== Sus scrofa Alpha-amylase (LOC100153446) [I3LSA5] ==

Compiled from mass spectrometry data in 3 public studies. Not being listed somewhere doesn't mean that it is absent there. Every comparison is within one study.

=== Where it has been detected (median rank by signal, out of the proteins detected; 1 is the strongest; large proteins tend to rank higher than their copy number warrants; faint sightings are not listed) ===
proximal colon — no. 220 of 3500 (1 study)
ileal contents — no. 66 of 270 (1 study)
cecum — no. 840 of 3500 (1 study)
sperm — no. 800 of 1700 (1 study)
duodenum — no. 1200 of 3500 (1 study)
stomach pylorus — no. 1300 of 3000 (1 study)
distal colon — no. 1600 of 3200 (1 study)
ileum — no. 2100 of 3300 (1 study)